Hydin, Hydin, axonemal central pair apparatus protein, Rattus norvegicus

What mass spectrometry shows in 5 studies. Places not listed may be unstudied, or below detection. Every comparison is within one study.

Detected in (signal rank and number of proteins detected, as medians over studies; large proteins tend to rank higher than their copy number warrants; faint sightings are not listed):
  neocortex  #1100 of 3300 (1 study)
  testis  #3800 of 5600 (1 study)
  bone marrow mesenchymal stromal cells  #4900 of 7300 (1 study)

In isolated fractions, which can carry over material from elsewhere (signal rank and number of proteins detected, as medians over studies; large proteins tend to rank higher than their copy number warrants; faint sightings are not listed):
  kidney, mitochondria  #130 of 810 (1 study)

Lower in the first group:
  rat INS-1E insulinoma cells | thapsigargin 200 nM (16 h) vs untreated | 1.6-fold (n=2)
  rat INS-1E insulinoma cells | thapsigargin 200 nM (24 h) vs untreated | 1.8-fold (n=2)